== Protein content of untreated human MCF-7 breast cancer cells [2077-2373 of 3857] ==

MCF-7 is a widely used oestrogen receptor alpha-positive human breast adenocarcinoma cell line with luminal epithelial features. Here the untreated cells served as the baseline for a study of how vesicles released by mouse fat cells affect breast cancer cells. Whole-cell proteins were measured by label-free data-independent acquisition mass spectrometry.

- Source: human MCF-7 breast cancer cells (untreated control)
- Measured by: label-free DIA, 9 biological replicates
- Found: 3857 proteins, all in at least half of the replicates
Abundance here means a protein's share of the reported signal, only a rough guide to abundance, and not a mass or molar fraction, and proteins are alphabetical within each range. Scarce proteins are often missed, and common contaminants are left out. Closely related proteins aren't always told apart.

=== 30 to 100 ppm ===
- ABCD3 (ATP-binding cassette sub-family D member 3) [P28288]
- ABCF3 (ATP-binding cassette sub-family F member 3) [Q9NUQ8]
- ACADSB (Short/branched chain specific acyl-CoA dehydrogenase, mitochondrial) [P45954]
- ACIN1 (Apoptotic chromatin condensation inducer in the nucleus) [Q9UKV3]
- ACOT9 (Acyl-coenzyme A thioesterase 9, mitochondrial) [Q9Y305]
- ACOX1 (Peroxisomal acyl-coenzyme A oxidase 1) [Q15067]
- ACSL3 (Fatty acid CoA ligase Acsl3) [O95573]
- ACSS2 (Acetyl-coenzyme A synthetase, cytoplasmic) [Q9NR19]
- ADPGK (ADP-dependent glucokinase) [Q9BRR6]
- AK1 (Adenylate kinase isoenzyme 1) [P00568]
- AK6 (Adenylate kinase isoenzyme 6) [Q9Y3D8]
- ALAD (Delta-aminolevulinic acid dehydratase) [P13716]
- ALDH4A1 (Delta-1-pyrroline-5-carboxylate dehydrogenase, mitochondrial) [P30038]
- ALG8 (Dolichyl pyrophosphate Glc1Man9GlcNAc2 alpha-1,3-glucosyltransferase) [Q9BVK2]
- AP1M1 (AP-1 complex subunit mu-1) [Q9BXS5]
- AP2S1 (AP-2 complex subunit sigma) [P53680]
- APOO (MICOS complex subunit MIC26) [Q9BUR5]
- ARFGAP2 (ADP-ribosylation factor GTPase-activating protein 2) [Q8N6H7]
- ARIH1 (E3 ubiquitin-protein ligase ARIH1) [Q9Y4X5]
- ARMC10 (Armadillo repeat-containing protein 10) [Q8N2F6]
- ARRB1 (Beta-arrestin-1) [P49407]
- ARRDC1 (Arrestin domain-containing protein 1) [Q8N5I2]
- ASMTL (Probable bifunctional dTTP/UTP pyrophosphatase/methyltransferase protein) [O95671]
- ATXN10 (Ataxin-10) [Q9UBB4]
- BABAM1 (BRISC and BRCA1-A complex member 1) [Q9NWV8]
- BABAM2 (BRISC and BRCA1-A complex member 2) [Q9NXR7]
- C8orf33 (UPF0488 protein C8orf33) [Q9H7E9]
- CAPG (Macrophage-capping protein) [P40121]
- CBR3 (Carbonyl reductase [NADPH] 3) [O75828]
- CBX5 (Chromobox protein homolog 5) [P45973]
- CC2D1A (Coiled-coil and C2 domain-containing protein 1A) [Q6P1N0]
- CCAR1 (Cell division cycle and apoptosis regulator protein 1) [Q8IX12]
- CCNK (Cyclin-K) [O75909]
- CCS (Copper chaperone for superoxide dismutase) [O14618]
- CD81 (CD81 antigen) [P60033]
- CD99 (CD99 antigen) [P14209]
- CDC42BPB (Serine/threonine-protein kinase MRCK beta) [Q9Y5S2]
- CDC73 (Parafibromin) [Q6P1J9]
- CERS6 (Ceramide synthase 6) [Q6ZMG9]
- CFAP20 (Cilia- and flagella-associated protein 20) [Q9Y6A4]
- CHCHD1 (Small ribosomal subunit protein mS37) [Q96BP2]
- CHMP1B (Charged multivesicular body protein 1b) [Q7LBR1]
- CKS2 (Cyclin-dependent kinases regulatory subunit 2) [P33552]
- CLPX (ATP-dependent clpX-like chaperone, mitochondrial) [O76031]
- CNOT1 (CCR4-NOT transcription complex subunit 1) [A5YKK6]
- COA3 (Cytochrome c oxidase assembly factor 3 homolog, mitochondrial) [Q9Y2R0]
- CORO1A (Coronin-1A) [P31146]
- COX16 (Cytochrome c oxidase assembly protein COX16 homolog, mitochondrial) [Q9P0S2]
- CPPED1 (Serine/threonine-protein phosphatase CPPED1) [Q9BRF8]
- CRELD2 (Protein disulfide isomerase CRELD2) [Q6UXH1]
- CRYZ (Quinone oxidoreductase) [Q08257]
- CTSL (Procathepsin L) [P07711]
- CUL1 (Cullin-1) [Q13616]
- CUL3 (Cullin-3) [Q13618]
- CUL4B (Cullin-4B) [Q13620]
- DDX47 (Probable ATP-dependent RNA helicase DDX47) [Q9H0S4]
- DDX54 (ATP-dependent RNA helicase DDX54) [Q8TDD1]
- DECR2 (Peroxisomal 2,4-dienoyl-CoA reductase [(3E)-enoyl-CoA-producing]) [Q9NUI1]
- DERA (Deoxyribose-phosphate aldolase) [Q9Y315]
- DHPS (Deoxyhypusine synthase) [P49366]
- DHTKD1 (2-oxoadipate dehydrogenase complex component E1) [Q96HY7]
- DNAJC7 (DnaJ homolog subfamily C member 7) [Q99615]
- DRAP1 (Dr1-associated corepressor) [Q14919]
- DTX3L (E3 ubiquitin-protein ligase DTX3L) [Q8TDB6]
- ECPAS (Proteasome adapter and scaffold protein ECM29) [Q5VYK3]
- EEA1 (Early endosome antigen 1) [Q15075]
- EFHD1 (EF-hand domain-containing protein D1) [Q9BUP0]
- EFHD2 (EF-hand domain-containing protein D2) [Q96C19]
- EGFR (Epidermal growth factor receptor) [P00533]
- EI24 (Etoposide-induced protein 2.4 homolog) [O14681]
- EIF2B2 (Translation initiation factor eIF2B subunit beta) [P49770]
- EIF2B3 (Translation initiation factor eIF2B subunit gamma) [Q9NR50]
- EMC10 (ER membrane protein complex subunit 10) [Q5UCC4]
- EML2 (Echinoderm microtubule-associated protein-like 2) [O95834]
- ERI3 (ERI1 exoribonuclease 3) [O43414]
- EXOC4 (Exocyst complex component 4) [Q96A65]
- EXOSC6 (Exosome complex component MTR3) [Q5RKV6]
- EXOSC8 (Exosome complex component RRP43) [Q96B26]
- FAM3C (Protein FAM3C) [Q92520]
- FAR1 (Fatty acyl-CoA reductase 1) [Q8WVX9]
- FDX1 (Adrenodoxin, mitochondrial) [P10109]
- FIP1L1 (Pre-mRNA 3'-end-processing factor FIP1) [Q6UN15]
- FUCA1 (Tissue alpha-L-fucosidase) [P04066]
- FUCA2 (Plasma alpha-L-fucosidase) [Q9BTY2]
- GALE (UDP-glucose 4-epimerase) [Q14376]
- GAN (Gigaxonin) [Q9H2C0]
- GAPVD1 (GTPase-activating protein and VPS9 domain-containing protein 1) [Q14C86]
- GAR1 (H/ACA ribonucleoprotein complex subunit 1) [Q9NY12]
- GM2A (Ganglioside GM2 activator) [P17900]
- GNA11 (Guanine nucleotide-binding protein subunit alpha-11) [P29992]
- GNAQ (Guanine nucleotide-binding protein G(q) subunit alpha) [P50148]
- GOLGA5 (Golgin subfamily A member 5) [Q8TBA6]
- GOLPH3L (Golgi phosphoprotein 3-like) [Q9H4A5]
- GOPC (Golgi-associated PDZ and coiled-coil motif-containing protein) [Q9HD26]
- GPAA1 (GPI-anchor transamidase component GPAA1) [O43292]
- GSK3B (Glycogen synthase kinase-3 beta) [P49841]
- HDAC2 (Histone deacetylase 2) [Q92769]
- HMCES (Abasic site processing protein HMCES) [Q96FZ2]
- IFIT2 (Interferon-induced protein with tetratricopeptide repeats 2) [P09913]
- IFIT3 (Interferon-induced protein with tetratricopeptide repeats 3) [O14879]
- IFT27 (Intraflagellar transport protein 27 homolog) [Q9BW83]
- IGBP1 (Immunoglobulin-binding protein 1) [P78318]
- IRF3 (Interferon regulatory factor 3) [Q14653]
- IRGQ (Immunity-related GTPase family Q protein) [Q8WZA9]
- ITGA2 (Integrin alpha-2) [P17301]
- ITGB4 (Integrin beta-4) [P16144]
- IVNS1ABP (Influenza virus NS1A-binding protein) [Q9Y6Y0]
- JAGN1 (Protein jagunal homolog 1) [Q8N5M9]
- KDM1A (Lysine-specific histone demethylase 1A) [O60341]
- KHK (Ketohexokinase) [P50053]
- KIF11 (Kinesin-like protein KIF11) [P52732]
- LAD1 (Ladinin-1) [O00515]
- LNPEP (Leucyl-cystinyl aminopeptidase) [Q9UIQ6]
- LSR (Lipolysis-stimulated lipoprotein receptor) [Q86X29]
- LUC7L3 (Luc7-like protein 3) [O95232]
- MACF1 (Microtubule-actin cross-linking factor 1, isoforms 1/2/3/4/5) [Q9UPN3]
- MAP2K2 (Dual specificity mitogen-activated protein kinase kinase 2) [P36507]
- MAP2K3 (Dual specificity mitogen-activated protein kinase kinase 3) [P46734]
- MAP7 (Ensconsin) [Q14244]
- MARCHF5 (E3 ubiquitin-protein ligase MARCHF5) [Q9NX47]
- MARK3 (MAP/microtubule affinity-regulating kinase 3) [P27448]
- MEPCE (7SK snRNA methylphosphate capping enzyme) [Q7L2J0]
- METAP2 (Methionine aminopeptidase 2) [P50579]
- MFGE8 (Lactadherin) [Q08431]
- MIEN1 (Migration and invasion enhancer 1) [Q9BRT3]
- MISP (Mitotic interactor and substrate of PLK1) [Q8IVT2]
- MMS19 (MMS19 nucleotide excision repair protein homolog) [Q96T76]
- MPDU1 (Mannose-P-dolichol utilization defect 1 protein) [O75352]
- MPG (DNA-3-methyladenine glycosylase) [P29372]
- MPST (3-mercaptopyruvate sulfurtransferase) [P25325]
- MRPL1 (Large ribosomal subunit protein uL1m) [Q9BYD6]
- MRPL11 (Large ribosomal subunit protein uL11m) [Q9Y3B7]
- MRPL17 (Large ribosomal subunit protein bL17m) [Q9NRX2]
- MRPL19 (Large ribosomal subunit protein bL19m) [P49406]
- MRPL41 (Large ribosomal subunit protein mL41) [Q8IXM3]
- MRPL44 (Large ribosomal subunit protein mL44) [Q9H9J2]
- MRPL9 (Large ribosomal subunit protein bL9m) [Q9BYD2]
- MRPS17 (Small ribosomal subunit protein uS17m) [Q9Y2R5]
- MRPS18A (Large ribosomal subunit protein mL66) [Q9NVS2]
- MRPS2 (Small ribosomal subunit protein uS2m) [Q9Y399]
- MRPS21 (Small ribosomal subunit protein bS21m) [P82921]
- MRPS27 (Small ribosomal subunit protein mS27) [Q92552]
- MRPS34 (Small ribosomal subunit protein mS34) [P82930]
- MRPS5 (Small ribosomal subunit protein uS5m) [P82675]
- MRPS6 (Small ribosomal subunit protein bS6m) [P82932]
- MT-CYB (Cytochrome b) [P00156]
- MTA1 (Metastasis-associated protein MTA1) [Q13330]
- MTA3 (Metastasis-associated protein MTA3) [Q9BTC8]
- MTCH1 (Mitochondrial carrier homolog 1) [Q9NZJ7]
- MTHFS (5-formyltetrahydrofolate cyclo-ligase) [P49914]
- MTIF2 (Translation initiation factor IF-2, mitochondrial) [P46199]
- MVK (Mevalonate kinase) [Q03426]
- NACC1 (Nucleus accumbens-associated protein 1) [Q96RE7]
- NAPRT (Nicotinate phosphoribosyltransferase) [Q6XQN6]
- NCBP2AS2 (Protein NCBP2AS2) [Q69YL0]
- NDUFA11 (NADH dehydrogenase [ubiquinone] 1 alpha subcomplex subunit 11) [Q86Y39]
- NDUFA12 (NADH dehydrogenase [ubiquinone] 1 alpha subcomplex subunit 12) [Q9UI09]
- NDUFA6 (NADH dehydrogenase [ubiquinone] 1 alpha subcomplex subunit 6) [P56556]
- NDUFAF2 (NADH dehydrogenase [ubiquinone] 1 alpha subcomplex assembly factor 2) [Q8N183]
- NDUFB7 (NADH dehydrogenase [ubiquinone] 1 beta subcomplex subunit 7) [P17568]
- NDUFS5 (NADH dehydrogenase [ubiquinone] iron-sulfur protein 5) [O43920]
- NDUFS6 (NADH dehydrogenase [ubiquinone] iron-sulfur protein 6, mitochondrial) [O75380]
- NEBL (Nebulette) [O76041]
- NECTIN2 (Nectin-2) [Q92692]
- NELFA (Negative elongation factor A) [Q9H3P2]
- NELFB (Negative elongation factor B) [Q8WX92]
- NOP16 (Nucleolar protein 16) [Q9Y3C1]
- NOP53 (Ribosome biogenesis protein NOP53) [Q9NZM5]
- NR2C2AP (Nuclear receptor 2C2-associated protein) [Q86WQ0]
- NUP153 (Nuclear pore complex protein Nup153) [P49790]
- NUP155 (Nuclear pore complex protein Nup155) [O75694]
- NUP35 (Nucleoporin NUP35) [Q8NFH5]
- NUP62 (Nuclear pore glycoprotein p62) [P37198]
- NUP88 (Nuclear pore complex protein Nup88) [Q99567]
- OCLN (Occludin) [Q16625]
- OGA (Protein O-GlcNAcase) [O60502]
- OGT (UDP-N-acetylglucosamine--peptide N-acetylglucosaminyltransferase 110 kDa subunit) [O15294]
- OS9 (Protein OS-9) [Q13438]
- OTUD6B (Deubiquitinase OTUD6B) [Q8N6M0]
- OXA1L (Mitochondrial inner membrane protein OXA1L) [Q15070]
- OXCT1 (Succinyl-CoA:3-ketoacid coenzyme A transferase 1, mitochondrial) [P55809]
- P4HA1 (Prolyl 4-hydroxylase subunit alpha-1) [P13674]
- PACSIN3 (Protein kinase C and casein kinase substrate in neurons protein 3) [Q9UKS6]
- PAPOLA (Poly(A) polymerase alpha) [P51003]
- PARN (Poly(A)-specific ribonuclease PARN) [O95453]
- PC (Pyruvate carboxylase, mitochondrial) [P11498]
- PDLIM7 (PDZ and LIM domain protein 7) [Q9NR12]
- PES1 (Pescadillo homolog) [O00541]
- PEX11B (Peroxisomal membrane protein 11B) [O96011]
- PMPCA (Mitochondrial-processing peptidase subunit alpha) [Q10713]
- PNO1 (RNA-binding protein PNO1) [Q9NRX1]
- POLR1C (DNA-directed RNA polymerases I and III subunit RPAC1) [O15160]
- POLR2C (DNA-directed RNA polymerase II subunit RPB3) [P19387]
- POLR2E (DNA-directed RNA polymerases I, II, and III subunit RPABC1) [P19388]
- PPAT (Amidophosphoribosyltransferase) [Q06203]
- PPIE (Peptidyl-prolyl cis-trans isomerase E) [Q9UNP9]
- PPIG (Peptidyl-prolyl cis-trans isomerase G) [Q13427]
- PPIL3 (Peptidyl-prolyl cis-trans isomerase-like 3) [Q9H2H8]
- PPM1B (Protein phosphatase 1B) [O75688]
- PPP1R13L (RelA-associated inhibitor) [Q8WUF5]
- PPP2R5D (Serine/threonine-protein phosphatase 2A 56 kDa regulatory subunit delta isoform) [Q14738]
- PPP6C (Serine/threonine-protein phosphatase 6 catalytic subunit) [O00743]
- PRC1 (Protein regulator of cytokinesis 1) [O43663]
- PRCP (Lysosomal Pro-X carboxypeptidase) [P42785]
- PRORP (Mitochondrial ribonuclease P catalytic subunit) [O15091]
- PRPF31 (U4/U6 small nuclear ribonucleoprotein Prp31) [Q8WWY3]
- PRRC2C (Protein PRRC2C) [Q9Y520]
- PSAT1 (Phosphoserine aminotransferase) [Q9Y617]
- PSMG1 (Proteasome assembly chaperone 1) [O95456]
- PTCD3 (Small ribosomal subunit protein mS39) [Q96EY7]
- PUS7 (Pseudouridylate synthase 7 homolog) [Q96PZ0]
- QDPR (Dihydropteridine reductase) [P09417]
- QNG1 (Queuosine 5'-phosphate N-glycosylase/hydrolase) [Q5T6V5]
- RAB32 (Ras-related protein Rab-32) [Q13637]
- RAB9A (Ras-related protein Rab-9A) [P51151]
- RAD21 (Double-strand-break repair protein rad21 homolog) [O60216]
- RAD50 (DNA repair protein RAD50) [Q92878]
- RAP1GDS1 (Rap1 GTPase-GDP dissociation stimulator 1) [P52306]
- RBM10 (RNA-binding protein 10) [P98175]
- RFC3 (Replication factor C subunit 3) [P40938]
- RFC4 (Replication factor C subunit 4) [P35249]
- RHOG (Rho-related GTP-binding protein RhoG) [P84095]
- RMDN3 (Regulator of microtubule dynamics protein 3) [Q96TC7]
- RNASET2 (Ribonuclease T2) [O00584]
- RNF181 (E3 ubiquitin-protein ligase RNF181) [Q9P0P0]
- ROCK2 (Rho-associated protein kinase 2) [O75116]
- RRP1 (Ribosomal RNA processing protein 1 homolog A) [P56182]
- RTF2 (Replication termination factor 2) [Q9BY42]
- RUFY1 (RUN and FYVE domain-containing protein 1) [Q96T51]
- SAFB2 (Scaffold attachment factor B2) [Q14151]
- SCFD1 (Sec1 family domain-containing protein 1) [Q8WVM8]
- SDF4 (45 kDa calcium-binding protein) [Q9BRK5]
- SEC63 (Translocation protein SEC63 homolog) [Q9UGP8]
- SFXN2 (Sideroflexin-2) [Q96NB2]
- SGPP1 (Sphingosine-1-phosphate phosphatase 1) [Q9BX95]
- SHC1 (SHC-transforming protein 1) [P29353]
- SLC25A22 (Mitochondrial glutamate carrier 1) [Q9H936]
- SLC27A3 (Long-chain fatty acid transport protein 3) [Q5K4L6]
- SLC29A1 (Equilibrative nucleoside transporter 1) [Q99808]
- SLC39A6 (Zinc transporter ZIP6) [Q13433]
- SLC7A1 (High affinity cationic amino acid transporter 1) [P30825]
- SLC7A2 (Cationic amino acid transporter 2) [P52569]
- SMARCB1 (SWI/SNF-related matrix-associated actin-dependent regulator of chromatin subfamily B member 1) [Q12824]
- SNAP23 (Synaptosomal-associated protein 23) [O00161]
- SNRNP40 (U5 small nuclear ribonucleoprotein 40 kDa protein) [Q96DI7]
- SNW1 (SNW domain-containing protein 1) [Q13573]
- SNX17 (Sorting nexin-17) [Q15036]
- SORT1 (Sortilin) [Q99523]
- SPAG9 (C-Jun-amino-terminal kinase-interacting protein 4) [O60271]
- SPG21 (Maspardin) [Q9NZD8]
- SREK1 (Splicing regulatory glutamine/lysine-rich protein 1) [Q8WXA9]
- SSU72 (RNA polymerase II subunit A C-terminal domain phosphatase SSU72) [Q9NP77]
- STAM2 (Signal transducing adapter molecule 2) [O75886]
- STAMBP (STAM-binding protein) [O95630]
- STAT3 (Signal transducer and activator of transcription 3) [P40763]
- STC2 (Stanniocalcin-2) [O76061]
- STX4 (Syntaxin-4) [Q12846]
- STX6 (Syntaxin-6) [O43752]
- STXBP2 (Syntaxin-binding protein 2) [Q15833]
- SUMF2 (Inactive C-alpha-formylglycine-generating enzyme 2) [Q8NBJ7]
- SUMO1 (Small ubiquitin-related modifier 1) [P63165]
- SUPT16H (FACT complex subunit SPT16) [Q9Y5B9]
- SUPT4H1 (Transcription elongation factor SPT4) [P63272]
- SUPT5H (Transcription elongation factor SPT5) [O00267]
- SURF6 (Surfeit locus protein 6) [O75683]
- TAP1 (Antigen peptide transporter 1) [Q03518]
- TAP2 (Antigen peptide transporter 2) [Q03519]
- TARS2 (Threonine--tRNA ligase, mitochondrial) [Q9BW92]
- TBCC (Tubulin-specific chaperone C) [Q15814]
- TBRG4 (FAST kinase domain-containing protein 4) [Q969Z0]
- TEX264 (Testis-expressed protein 264) [Q9Y6I9]
- THBS1 (Thrombospondin-1) [P07996]
- THOP1 (Thimet oligopeptidase) [P52888]
- TIMM23/TIMM23B (Mitochondrial import inner membrane translocase subunit Tim23) [O14925]
- TIMM44 (Mitochondrial import inner membrane translocase subunit TIM44) [O43615]
- TJP1 (Tight junction protein 1) [Q07157]
- TMEM214 (Transmembrane protein 214) [Q6NUQ4]
- TMTC3 (Protein O-mannosyl-transferase TMTC3) [Q6ZXV5]
- TMX2 (Thioredoxin-related transmembrane protein 2) [Q9Y320]
- TNPO3 (Transportin-3) [Q9Y5L0]
- TOMM34 (Mitochondrial import receptor subunit TOM34) [Q15785]
- TPRN (Taperin) [Q4KMQ1]
- TRIM16 (Tripartite motif-containing protein 16) [O95361]
- TRIM33 (E3 ubiquitin-protein ligase TRIM33) [Q9UPN9]
- TRIP13 (Pachytene checkpoint protein 2 homolog) [Q15645]
- TSPAN15 (Tetraspanin-15) [O95858]
- TSPYL5 (Testis-specific Y-encoded-like protein 5) [Q86VY4]
- UAP1L1 (UDP-N-acetylhexosamine pyrophosphorylase-like protein 1) [Q3KQV9]
- UBR4 (E3 ubiquitin-protein ligase UBR4) [Q5T4S7]
- UROD (Uroporphyrinogen decarboxylase) [P06132]
- USP15 (Ubiquitin carboxyl-terminal hydrolase 15) [Q9Y4E8]
- VPS25 (Vacuolar protein-sorting-associated protein 25) [Q9BRG1]
- VPS36 (Vacuolar protein-sorting-associated protein 36) [Q86VN1]
- WDR18 (WD repeat-containing protein 18) [Q9BV38]
- WFS1 (Wolframin) [O76024]
- ZFYVE21 (Zinc finger FYVE domain-containing protein 21) [Q9BQ24]
- ZNF573 (Zinc finger protein 573) [Q86YE8]